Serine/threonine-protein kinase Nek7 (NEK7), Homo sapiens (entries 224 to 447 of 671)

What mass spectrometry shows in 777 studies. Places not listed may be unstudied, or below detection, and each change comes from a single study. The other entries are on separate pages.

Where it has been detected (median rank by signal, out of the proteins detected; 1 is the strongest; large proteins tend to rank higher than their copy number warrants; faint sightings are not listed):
OV81.2 cells [no. 2900 of 7200 (1 study)]
midbrain organoids [no. 2700 of 6300 (1 study)]
HUVEC-CS cells [no. 2600 of 5900 (1 study)]
pancreatic stellate cells [no. 2200 of 4200 (1 study)]
THP-1 macrophages [no. 2600 of 5500 (6 studies, 2000 to 3000)]
low-density neutrophils [no. 1900 of 3100 (1 study)]
temporal artery [no. 2200 of 4200 (1 study)]
neutrophils [no. 2000 of 3200 (3 studies, 1900 to 2100)]
mobilized peripheral blood CD34+ cells [no. 3100 of 8300 (1 study)]
Huh7 cells (Homo sapiens with MERS coronavirus) [no. 2900 of 6900 (1 study)]
LNCaP cells [no. 2800 of 6600 (3 studies, 2300 to 3000)]
brain endothelial cells [no. 3200 of 8500 (1 study)]
cholangiocytes [no. 3000 of 7500 (1 study)]
vertebra bone marrow [no. 2600 of 5400 (1 study)]
JJN-3 cells [no. 3200 of 8400 (1 study)]
MV4-11 cells [no. 2900 of 6700 (5 studies, 2400 to 2900)]
dermal microvascular endothelial cells [no. 2900 of 6700 (2 studies, 2500 to 3200)]
A2780 cells [no. 3000 of 7600 (2 studies, 2900 to 3200)]
prostate tumor orthograft (Homo sapiens with Mus musculus) [no. 1900 of 3000 (1 study)]
SW480 cells [no. 3100 of 7900 (5 studies, 2100 to 5200)]
A375R cells [no. 2700 of 5600 (1 study)]
NB1 cells [no. 3200 of 8300 (2 studies, 2800 to 3700)]
MO3.13 cells [no. 2000 of 3200 (1 study)]
LPS141 cells [no. 2900 of 6600 (1 study)]
regulatory T cells [no. 2000 of 3100 (1 study)]
SIG-M5 cells [no. 2700 of 5800 (1 study)]
SUM159PT cells [no. 2700 of 5600 (4 studies, 1600 to 3500)]
OCI cells [no. 1900 of 2900 (1 study)]
monocyte-derived mature dendritic cells (Homo sapiens with Human alphaherpesvirus 2) [no. 2200 of 3900 (1 study)]
Caco-2 cells (Homo sapiens with Severe acute respiratory syndrome coronavirus 2) [no. 2600 of 5200 (3 studies, 2500 to 3300)]
conventional CD4+ T cells [no. 2000 of 3000 (1 study)]
HFFF-TERT fibroblasts (Homo sapiens with Human betaherpesvirus 5) [no. 3000 of 7000 (2 studies, 1800 to 4300)]
NCI-H292 cells [no. 2800 of 6000 (1 study)]
HMy2.C1R cells [no. 3200 of 7700 (1 study)]
pancreatic duct-like organoids [no. 2600 of 5000 (2 studies, 2500 to 2600)]
meninges [no. 2000 of 3100 (1 study)]
pancreas [no. 2900 of 6300 (2 studies, 2700 to 3000)]
SW48 cells [no. 2100 of 3400 (1 study)]
chronic lymphocytic leukemia cells [no. 2300 of 4000 (2 studies, 2100 to 2500)]
OCI-AML5 cells [no. 2800 of 5900 (1 study)]
SW620 cells [no. 3000 of 6800 (3 studies, 2300 to 3400)]
AGS cells [no. 2700 of 5300 (3 studies, 2500 to 2900)]
HCCLM3 cells [no. 2800 of 5800 (1 study)]
CD34+ hematopoietic stem/progenitor cells [no. 3100 of 7000 (1 study)]
HCC1937 cells [no. 2400 of 4100 (1 study)]
HEK293A cells [no. 2400 of 4400 (1 study)]
SK-OV-3 cells [no. 2600 of 4800 (3 studies, 2100 to 3400)]
A375 cells [no. 2900 of 6100 (11 studies, middle half 2500 to 3100)]
foreskin fibroblasts [no. 2000 of 3000 (3 studies, 1000 to 2900)]
colon goblet cells [no. 3100 of 6800 (1 study)]
HT-1080 cells [no. 2600 of 5000 (5 studies, 2200 to 3900)]
THP-1 cells (Homo sapiens with Semliki Forest virus) [no. 2600 of 4900 (1 study)]
temporal cortex [no. 2600 of 4800 (2 studies)]
lung tumor [no. 3000 of 6600 (3 studies, 2700 to 3400)]
THP-1 cells [no. 2800 of 5500 (8 studies, middle half 2100 to 3100)]
liver sinusoidal endothelial cells [no. 3100 of 6800 (1 study)]
brain microvascular endothelial cells [no. 2700 of 5100 (4 studies, 1800 to 3200)]
mature monocyte-derived dendritic cells (Homo sapiens with human herpesvirus 2) [no. 2300 of 3800 (1 study)]
brain [no. 2800 of 5700 (2 studies, 2400 to 3300)]
cancer cell lines [no. 3100 of 6900 (2 studies, 2800 to 3500)]
urinary bladder [no. 2600 of 4600 (1 study)]
LP-1 cells [no. 3400 of 8100 (1 study)]
cartilage chondrocytes [no. 2100 of 3100 (1 study)]
ES-2 cells [no. 2700 of 4800 (1 study)]
ML-2 cells [no. 2900 of 5800 (1 study)]
Ishikawa cells [no. 3200 of 6800 (1 study)]
Caco-2 cells [no. 3000 of 6300 (2 studies, 2700 to 3400)]
AML blasts [no. 2900 of 5800 (2 studies, 2800 to 3000)]
THP-1 macrophages (Homo sapiens with Vaccinia virus) [no. 3300 of 7200 (1 study)]
enteroids [no. 3100 of 6300 (1 study)]
SiHa cells (Homo sapiens with Human papillomavirus type 16) [no. 2400 of 3900 (1 study)]
HaCaT cells [no. 3200 of 7100 (4 studies, 2700 to 3500)]
sperm [no. 3200 of 6800 (2 studies, 2900 to 3400)]
LM3 cells [no. 2800 of 5300 (1 study)]
iPSC-derived retinal pigment epithelium [no. 3400 of 7600 (1 study)]
skin-derived mast cells [no. 2500 of 4100 (1 study)]
NCI-H1650 cells [no. 2200 of 3300 (1 study)]
JHOC-5 cells [no. 3200 of 6900 (2 studies, 3000 to 3400)]
MFM223 and MDA-MB-231 cells [no. 3200 of 6900 (1 study)]
pancreatic stroma [no. 2800 of 5300 (1 study)]
Flp-In 293 cells [no. 3400 of 7700 (1 study)]
granulosa cells [no. 3000 of 5700 (1 study)]
T cells [no. 2600 of 4400 (5 studies, 1300 to 3800)]
cortical organoids [no. 2700 of 4800 (1 study)]
RPMI-8226 cells [no. 3100 of 6200 (2 studies, 2800 to 3400)]
SCC13 cells [no. 2600 of 4400 (1 study)]
HFFF2 cells (Homo sapiens with Human betaherpesvirus 5) [no. 3300 of 6800 (1 study)]
A549 cells (Homo sapiens with Influenza A virus) [no. 3600 of 8600 (3 studies, 3600 to 5200)]
NCI-H1568 cells [no. 3300 of 7200 (1 study)]
SD-1 cells [no. 3000 of 5700 (1 study)]
BLM cells [no. 3500 of 7700 (1 study)]
ovarian tumor [no. 3400 of 7300 (3 studies, 3100 to 3800)]
HEK293T cells [no. 3100 of 6300 (24 studies, middle half 2500 to 3600)]
SeAx cells [no. 2300 of 3500 (1 study)]
trophectoderm-like cells [no. 3700 of 8600 (1 study)]
HEK293 Flp-In cells [no. 3600 of 8400 (1 study)]
GAMG cells [no. 3300 of 7000 (2 studies, 2900 to 3700)]
HK-2 cells (Homo sapiens with Severe acute respiratory syndrome coronavirus 2) [no. 2600 of 4300 (1 study)]
white matter [no. 2900 of 5200 (2 studies, 1900 to 3900)]
retinal pigment epithelium [no. 3400 of 7100 (1 study)]
HT-29 cells [no. 3800 of 9100 (3 studies, 2900 to 4600)]
pleura [no. 3000 of 5500 (1 study)]
SNU-423 cells [no. 3200 of 6600 (1 study)]
LS180 cells [no. 4200 of 11000 (1 study)]
HEK293 cells [no. 3400 of 7100 (29 studies, middle half 2600 to 3900)]
oral squamous cell carcinoma [no. 2700 of 4600 (1 study)]
MDA-MB-415 cells [no. 2500 of 4000 (1 study)]
embryonic stem cells [no. 3900 of 9300 (2 studies, 3700 to 4000)]
MDA-MB-468 cells [no. 3300 of 6700 (3 studies, 2500 to 4700)]
HEL92.1.7 cells [no. 3100 of 5800 (1 study)]
3D bone model [no. 2300 of 3300 (1 study)]
glioma stem cells [no. 3700 of 8500 (2 studies, 1600 to 5800)]
fibroblasts (Homo sapiens with human cytomegalovirus) [no. 3300 of 6600 (1 study)]
induced neurons [no. 3500 of 7600 (3 studies, 1700 to 6500)]
SaOS-2 cells [no. 3400 of 7000 (1 study)]
RCC4 cells [no. 3200 of 6300 (1 study)]
MelJuSo cells [no. 3300 of 6700 (1 study)]
HL-60 cells [no. 3000 of 5500 (4 studies, 2000 to 3700)]
lung adenocarcinoma cells [no. 3400 of 7100 (2 studies, 3200 to 3700)]
GP2d cells [no. 3400 of 6700 (1 study)]
H460 cells [no. 3300 of 6500 (1 study)]
KMS-34 cells [no. 2800 of 4700 (1 study)]
craniopharyngioma [no. 2500 of 3600 (1 study)]
peripheral blood leukemia cells [no. 3100 of 5600 (3 studies, 2900 to 3400)]
gastric cancer cell lines [no. 3600 of 7500 (1 study)]
Flp-In T-REx 293 cells [no. 3800 of 8300 (1 study)]
jejunal enterocytes [no. 3200 of 6200 (1 study)]
SK-N-BE(2) cells [no. 3400 of 6800 (2 studies, 3000 to 3800)]
head and neck squamous cell carcinoma tumor [no. 4000 of 9200 (1 study)]
CD4+ CAR-T cells [no. 3000 of 5100 (1 study)]
MM6 cells [no. 3200 of 5900 (1 study)]
kidney [no. 3100 of 5400 (2 studies, 2600 to 3500)]
DLD-1 cells [no. 3900 of 8900 (3 studies, 3400 to 5100)]
dentate gyrus [no. 2900 of 4900 (1 study)]
HBEC3-KT cells [no. 2800 of 4600 (1 study)]
MOLT-4 cells [no. 3100 of 5600 (2 studies, 3100 to 3200)]
breast [no. 3400 of 6600 (2 studies, 3200 to 3600)]
A549 cells (Homo sapiens with Influenza B virus) [no. 3100 of 5300 (1 study)]
HAP1 cells [no. 3500 of 7100 (8 studies, middle half 3300 to 3800)]
Mono-Mac-6 cells [no. 3300 of 6000 (1 study)]
Panc-1 cells [no. 3600 of 7200 (4 studies, 3300 to 4200)]
pancreatic cancer cells [no. 3500 of 7000 (2 studies, 2900 to 4100)]
Kasumi-1 cells [no. 3000 of 5200 (2 studies, 2800 to 3300)]
adrenal gland [no. 3500 of 6900 (2 studies, 2900 to 4100)]
endothelial colony forming cells [no. 3900 of 8300 (1 study)]
EGI-1 cells [no. 3200 of 5800 (1 study)]
pelvis [no. 3100 of 5400 (1 study)]
iPSC-derived myoblasts [no. 3200 of 5700 (1 study)]
RKO cells [no. 3400 of 6500 (6 studies, 620 to 4600)]
Burkitt lymphoma tumor [no. 3000 of 4900 (1 study)]
PNT1A cells [no. 3100 of 5300 (1 study)]
ME-1 cells [no. 3200 of 5800 (1 study)]
MCF-7 cells [no. 3600 of 7000 (14 studies, middle half 2900 to 4100)]
LS1034 cells [no. 3800 of 7900 (1 study)]
kidney endothelial cells [no. 4000 of 8500 (1 study)]
brainstem [no. 2700 of 4000 (1 study)]
SK-MEL-2 cells [no. 3500 of 6600 (1 study)]
U-87 MG cells [no. 3800 of 7900 (2 studies, 3800 to 3900)]
COR-L24 cells [no. 4000 of 8500 (1 study)]
CD4+ T cells [no. 3800 of 7700 (2 studies, 2900 to 4700)]
tumor pericytes [no. 3200 of 5600 (1 study)]
PC-3 cells [no. 3500 of 6600 (6 studies, 1600 to 4100)]
iPSC-derived midbrain dopaminergic neurons [no. 3600 of 6800 (2 studies, 2800 to 4400)]
BT-20 cells [no. 3400 of 6000 (2 studies, 2400 to 4400)]
T-REx-293 cells [no. 3700 of 7100 (2 studies, 2500 to 4900)]
MIA PaCa-2 cells [no. 3300 of 5700 (6 studies, 1400 to 4600)]
keratinocytes [no. 3100 of 4900 (1 study)]
colon organoids [no. 3800 of 7500 (1 study)]
transplanted colon organoids [no. 3000 of 4700 (1 study)]
liver [no. 3300 of 5600 (9 studies, middle half 2600 to 3600)]
MOLM-13 cells [no. 3300 of 5800 (3 studies, 1200 to 3600)]
endothelial cells [no. 2900 of 4300 (1 study)]
exocrine pancreas parenchyma [no. 3400 of 5900 (1 study)]
cervical squamous cell carcinoma cells [no. 3500 of 6300 (1 study)]
intermediate monocytes [no. 2800 of 4100 (1 study)]
liver spheroids [no. 3400 of 5900 (1 study)]
lung endothelial cells [no. 4100 of 8500 (1 study)]
TT cells [no. 4000 of 8100 (1 study)]
MCF7 and T47D cells [no. 3800 of 7400 (1 study)]
EOL-1 cells [no. 3400 of 5900 (1 study)]
EBC-1 cells [no. 3700 of 7100 (1 study)]
A549 cells [no. 3700 of 7100 (18 studies, middle half 3000 to 4300)]
SH-SY5Y cells [no. 4100 of 8600 (8 studies, middle half 3800 to 4600)]
esophagus [no. 3400 of 5900 (2 studies, 3300 to 3500)]
HLE-B3 cells [no. 3000 of 4600 (1 study)]
urothelial cells [no. 3900 of 7500 (1 study)]
IGROV1 cells [no. 3200 of 5200 (1 study)]
OVCAR-3 cells [no. 4200 of 8700 (2 studies, 3300 to 5100)]
HCT116 cells [no. 3700 of 6700 (11 studies, middle half 3500 to 4000)]
HCT-15 cells [no. 3300 of 5400 (1 study)]
A549-ACE2 cells (Homo sapiens with Severe acute respiratory syndrome coronavirus 2) [no. 3200 of 5200 (1 study)]
RS4;11 cells [no. 3400 of 5800 (1 study)]
HMC3 cells [no. 4100 of 8100 (2 studies, 4000 to 4100)]
kidney tubules [no. 3200 of 5000 (1 study)]
HaCaT cells (Homo sapiens with Human alphaherpesvirus 1) [no. 3500 of 5800 (1 study)]
K562 cells [no. 3800 of 6900 (16 studies, middle half 3200 to 4300)]
prefrontal cortex [no. 4200 of 8500 (1 study)]
LNCaP AI cells [no. 3700 of 6700 (1 study)]
urothelial cells (Homo sapiens with BK polyomavirus) [no. 4000 of 7500 (1 study)]
A549-ACE2 cells [no. 3300 of 5100 (1 study)]
H4 cells [no. 3300 of 5100 (1 study)]
KM12L4a cells [no. 3400 of 5600 (1 study)]
H441 cells [no. 4000 of 7700 (2 studies, 3800 to 4300)]
ovarian carcinoma [no. 3000 of 4400 (1 study)]
VCaP cells [no. 3600 of 6300 (2 studies, 3500 to 3800)]
cultured adipocytes [no. 3600 of 6000 (1 study)]
A549 cells (Homo sapiens with Simian adenovirus Y25 with Severe acute respiratory syndrome coronavirus 2) [no. 3700 of 6400 (1 study)]
Huh7 cells [no. 4200 of 8200 (5 studies, 3000 to 6100)]
iPSC-derived neuronal cells [no. 4000 of 7600 (1 study)]
BT40 cells [no. 3200 of 4600 (1 study)]
colon mucosa [no. 3300 of 4900 (1 study)]
colorectal cancer organoids [no. 3700 of 6400 (1 study)]
PL-21 cells [no. 3500 of 5700 (1 study)]
Ewing sarcoma cells [no. 4000 of 7300 (1 study)]
QBI-293 cells [no. 3900 of 7000 (1 study)]
cerebral cortex [no. 3500 of 5500 (2 studies, 3200 to 3800)]
peripheral blood AML blasts [no. 3500 of 5500 (1 study)]
H1299 cells [no. 4100 of 7500 (2 studies, 4000 to 4200)]
PLB-985 cells [no. 3600 of 5900 (1 study)]
SET-2 cells [no. 3600 of 5900 (1 study)]
NCI-H1975 cells [no. 4200 of 7900 (1 study)]
mammary xenograft tumor (Homo sapiens with Mus musculus) [no. 4300 of 8100 (1 study)]
primary hepatocytes [no. 3500 of 5400 (2 studies, 3400 to 3600)]
Ewing sarcoma xenograft tumors (Homo sapiens with Mus musculus) [no. 3600 of 5600 (1 study)]